Mrps30 – Mitochondrial ribosomal protein S30, Rattus norvegicus [D4A833]

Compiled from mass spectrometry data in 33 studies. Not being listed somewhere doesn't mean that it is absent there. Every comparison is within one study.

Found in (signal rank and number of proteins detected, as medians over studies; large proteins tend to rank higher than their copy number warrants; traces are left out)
R28 cells [#700 of 4200 (1 study)]
left ventricle [#1700 of 5400 (1 study)]
right ventricle [#1800 of 5300 (1 study)]
primitive heart tube [#2100 of 7100 (1 study)]
kidney tubules [#2000 of 5900 (1 study)]
cardiomyocytes [#1800 of 4200 (2 studies, 1300 to 2200)]
heart [#1800 of 4400 (6 studies, 1300 to 2600)]
glomerulus [#2100 of 6200 (1 study)]
heart left ventricle [#1600 of 3300 (4 studies, 1300 to 2600)]
spinal cord [#2300 of 6700 (2 studies, 1400 to 3200)]
INS-1 cells [#2100 of 5000 (1 study)]
NR8383 cells [#2300 of 6000 (1 study)]
heart primordium [#2700 of 7200 (1 study)]
right atrium [#2500 of 5700 (1 study)]
left atrium [#2500 of 5600 (1 study)]
frontal cortex [#2700 of 5800 (2 studies, 2500 to 2900)]
kidney [#3100 of 7300 (3 studies, 2500 to 3200)]
atrial cardiomyocytes [#2500 of 4400 (1 study)]
cultured neuronal cells [#3100 of 6300 (1 study)]
cortical neurons [#3000 of 4700 (1 study)]
INS-1E cells [#4400 of 10000 (1 study)]
hippocampus [#4200 of 8500 (2 studies, 3400 to 5000)]
testis [#3500 of 5600 (1 study)]
neurointermediate lobe of pituitary [#4500 of 7400 (2 studies, 4200 to 4800)]
bone marrow mesenchymal stromal cells [#4500 of 7300 (1 study)]

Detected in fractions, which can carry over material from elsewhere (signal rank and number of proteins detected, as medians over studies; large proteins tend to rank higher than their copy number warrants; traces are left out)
INS-1E cells, membranes [#2700 of 9300 (1 study)]

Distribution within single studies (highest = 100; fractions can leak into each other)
left ventricle 100, right ventricle 87, right atrium 42, left atrium 39
fractions of INS-1E cells: membranes 100, whole 48, nucleus 37

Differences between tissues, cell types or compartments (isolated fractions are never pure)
membrane fraction vs total lysate — Rattus norvegicus INS-1E cells — 1.7× higher (n=3)
left atrium vs left ventricle — heart tissue of rats — 2.4× lower (n=3)
lung vs kidney — Rattus norvegicus — 4.8× lower (n=4)
right atrium vs right ventricle — heart tissue of rats — 2× lower (n=3)
leg muscle vs kidney — Rattus norvegicus — 1.6× lower (n=4)
testis vs kidney — Rattus norvegicus — 1.7× lower (n=4)